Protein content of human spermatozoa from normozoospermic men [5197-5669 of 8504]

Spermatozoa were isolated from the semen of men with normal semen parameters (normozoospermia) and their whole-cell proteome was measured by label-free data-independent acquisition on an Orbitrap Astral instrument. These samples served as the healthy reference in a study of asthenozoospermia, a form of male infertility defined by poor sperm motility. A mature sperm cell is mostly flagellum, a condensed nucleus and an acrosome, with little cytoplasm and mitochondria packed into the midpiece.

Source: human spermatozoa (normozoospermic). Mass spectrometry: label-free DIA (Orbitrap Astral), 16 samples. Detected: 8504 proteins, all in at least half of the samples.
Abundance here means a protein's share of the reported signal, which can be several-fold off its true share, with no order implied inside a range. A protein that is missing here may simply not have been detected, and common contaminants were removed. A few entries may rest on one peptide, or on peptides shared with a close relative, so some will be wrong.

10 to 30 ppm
* A1BG
* A6NNC1, Putative POM121-like protein 1-like
* ABAT
* ABTB3
* ACOT11
* ACOT4
* ACP5
* ACYP1
* ADCK1
* AIG1
* AKAP13
* ALLC
* AMFR
* AMPD3
* ANG
* ANKLE2
* ANKRD26P1
* AP5B1
* ARAP1
* ARHGEF11
* ARHGEF2
* ART5
* ASAP2
* ATAT1
* ATP9A
* AZIN2
* B4GALT4
* BCR
* BECN1
* BMI1
* BORCS7
* BYSL
* C19orf81
* C1GALT1
* C1QTNF1
* C2CD5
* C3orf22
* C7orf25
* CADPS
* CALR3
* CAMK2G
* CASP4
* CCDC22
* CCDC88C
* CCNYL1
* CD53
* CD58
* CDC42BPG
* CDR2
* CDS2
* CEMIP2
* CEP120
* CFAP298
* CIMIP6
* CLCN3
* CLHC1
* CLSTN2
* CMTM3
* COL8A1
* COX7B2
* CRISP3
* CYP27A1
* CYP4F11
* DCAF8L2
* DCK
* DCP1A
* DCPS
* DDX41
* DENR
* DEUP1
* DGKH
* DHRS2
* DNAH11
* DNAJB5
* DNAJC14
* DNAJC19
* DNAJC2
* DNAJC4
* DPH5
* DPP9
* DUSP22
* DYDC2
* ECD
* EEF1AKMT1
* EMC10
* EMC8
* ENAH
* EPB41L1
* EPDR1
* ERICH6
* F8A1
* FAIM
* FAM136A
* FAM169A
* FAM186A
* FAM24B
* FAM83F
* FAU
* FBXL15
* FGD4
* FHIP1B
* FST
* FTSJ1
* FYCO1
* GALNT12
* GNG7
* GPC3
* GPN1
* GPRC5B
* GPRC5C
* GPX3
* GRIPAP1
* GRSF1
* GTF3C3
* H3-5
* HACD2
* HCK
* HEATR9
* HEXD
* HIP1R
* HS2ST1
* HSD11B2
* HSP90AA2P
* IAH1
* IDUA
* IGFBP5
* IL6ST
* ILF3
* ILRUN
* ITPKC
* JMJD7
* LAMTOR2
* LGALS8
* LINGO1
* LOXHD1
* LRCOL1
* LRG1
* LRRC28
* LRRFIP1
* LUC7L3
* LURAP1
* MADD
* MAP2K5
* MAP3K5
* MAP3K6
* MAPK8
* MARCKS
* MB
* MCM2
* MCU
* METTL13
* MFI
* MLF2
* MRPS35
* MSI2
* MSMO1
* MVB12A
* MYLK
* MYO18A
* MZT1
* NAA30
* NDUFS6
* NECAP1
* NECAP2
* NEK4
* NENF
* NKTR
* NOP56
* NRXN1
* NSUN2
* NUDT14
* NUMB
* ORC3
* OSBPL2
* OSTM1
* OTUD7B
* OXCT2
* OXLD1
* PAIP2
* PAPSS1
* PCMTD1
* PDCL
* PDCL2
* PDE4D
* PDE9A
* PDF
* PEX1
* PGM2
* PHYH
* PHYKPL
* PIBF1
* PIGH
* PIGX
* PISD
* PKD2L2
* PLEKHA2
* PLEKHB1
* POF1B
* POFUT1
* POMP
* PPFIA1
* PPIP5K1
* PPP1R11
* PPP4R3A
* PRAMEF22/PRAMEF19/PRAMEF18
* PRPF6
* PRSS41
* PSD2
* PTAR1
* PTCD3
* PTN
* PTPRC
* PUF60
* PWP1
* QPCTL
* RAB29
* RABGAP1L
* RALY
* RANBP3
* RAPGEF2
* RAPGEF6
* RBBP7
* RBP1
* RDH13
* REPS1
* RIOK3
* RIPK2
* RLIG1
* RMDN3
* RNF133
* RNF141
* RNF185
* RPGRIP1L
* RRAS2
* RSPRY1
* RUNDC3A
* S100A16
* S100A4
* SBF2
* SCIN
* SEC61G
* SEMA3B
* SERPING1
* SFT2D3
* SGSH
* SGTB
* SH2D3A
* SH3BGRL3
* SHBG
* SHC1
* SI
* SLC16A10
* SLC1A5
* SLC22A16
* SLC26A4
* SLC31A1
* SLC35A5
* SLC7A5
* SLC9A1
* SLC9A2
* SMC1B
* SNAP91
* SNX30
* SPATA31A3
* SRSF7
* ST3GAL1
* STK35
* STK38
* STK40
* STN1
* STRN3
* SUN2
* SYTL3
* TACC1
* TANC2
* TANGO6
* TAP1
* TAPBPL
* TARBP2
* TBX1
* TCHP
* TCP11L1
* TJP1
* TLCD4
* TMEM134
* TMEM232
* TMEM247
* TMEM50A
* TMEM9
* TMEM9B
* TMPRSS11B
* TNK1
* TNKS1BP1
* TOMM70
* TPD52L3
* TPST2
* TRIM17
* TRIM2
* TRIM4
* TRIM55
* TRMT10C
* TRMT2A
* TRMT5
* TRMT61B
* TTC28
* TTC5
* TXNDC15
* UBA2
* UBFD1
* UBR3
* UBR7
* UCK1
* UEVLD
* ULBP2
* USP30
* USP6NL
* VASP
* VMA12
* VMAC
* VPS26C
* VPS54
* VRK1
* VWA8
* WAPL
* WDFY3
* WDR38
* WDR45B
* WIPI1
* WNT5A
* YTHDC2

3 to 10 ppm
* AGAP3
* AIDA
* ALOX5
* API5
* ARHGAP17
* ARHGEF10L
* ARMCX3
* ASB17
* ATP13A3
* ATP2B2
* BCAS1
* BCL2L2
* BLTP3A
* BORCS6
* BSDC1
* C19orf12
* CDC123
* CENPA
* CEP20
* CETN3
* CINP
* CIRBP
* CLDND1
* CLIP1
* CMTM4
* COBLL1
* COMMD7
* CORO2A
* CPB2
* CYBRD1
* CYP4F22
* DDHD2
* DHRS4
* DNAJC21
* DPH2
* EGFLAM
* ENTPD2
* EPB41L5
* EXOC6B
* FERRY3
* FHIP1A
* FRK
* FSTL4
* GBP4
* GBP6
* GIT2
* GMIP
* GNG5
* GSKIP
* GUCA1A
* HERC2
* HOATZ
* HTATSF1
* IFIT3
* INPP5D
* INSL6
* IQCB1
* KEL
* KLHL11
* KLHL9
* LRRC26
* LRTM1
* LSM1
* LUC7L2
* MAGEA9
* MAPRE2
* MAST2
* METTL2B
* MEX3C
* MFSD5
* MINDY1
* MKS1
* MPDZ
* MRPS22
* MSH6
* MTMR1
* MYO5C
* NARS2
* NLRP4
* NPRL2
* NSMCE1
* NUDT11
* NUDT19
* NUDT8
* ORM2
* P3H2
* PALS2
* PAM
* PARP6
* PDGFA
* PIEZO1
* PIGM
* PIGW
* PLPP6
* PODXL
* POLR2M
* PPM1J
* PRC1
* PRKN
* PTPN12
* RAPH1
* RASA2
* RHOQ
* RNF20
* RPGRIP1
* SART3
* SCRIB
* SDCBP
* SERINC1
* SESN1
* SF3B1
* SF3B6
* SFTPA2/SFTPA1
* SIAE
* SIRPA
* SLC25A33
* SLC25A39
* SLC2A8
* SLC52A3
* SMU1
* SNX15
* SPOCK2
* ST6GAL1
* STK11IP
* STK36
* TAX1BP1
* TBCK
* TEX36
* TLR8
* TMCC3
* TMEM106A
* TMTC3
* TRANK1
* TTLL5
* TXLNA
* U2SURP
* UBE2F
* UQCC5
* UQCR11
* VPS13D
* XK
* ZNF451
* ZYG11B